# MSMEG_5512, Magnesium chelatase, Mycolicibacterium smegmatis

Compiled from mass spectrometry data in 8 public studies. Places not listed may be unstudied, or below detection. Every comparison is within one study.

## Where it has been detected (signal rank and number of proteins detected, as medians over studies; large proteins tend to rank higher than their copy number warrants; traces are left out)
* cultured cells — #320 of 2800 (7 studies, 120 to 500)

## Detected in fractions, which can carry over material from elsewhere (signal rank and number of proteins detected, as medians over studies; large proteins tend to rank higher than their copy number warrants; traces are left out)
* cultured cells, ribosomes — #180 of 3100 (1 study)
* cultured cells, soluble fraction — #450 of 1600 (1 study)